== 30S ribosomal protein S1e (rps1e), Haloferax volcanii ==

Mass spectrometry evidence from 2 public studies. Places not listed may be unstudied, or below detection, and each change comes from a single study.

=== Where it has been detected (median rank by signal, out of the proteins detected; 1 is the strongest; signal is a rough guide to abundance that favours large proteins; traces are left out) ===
* cultured cells: rank 10 of 2200 (1 study)

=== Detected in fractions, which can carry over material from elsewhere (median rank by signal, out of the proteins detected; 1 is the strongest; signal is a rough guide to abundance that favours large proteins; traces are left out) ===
* cultured cells, membranes: rank 24 of 2200 (1 study)
* cultured cells, soluble fraction: rank 60 of 2200 (1 study)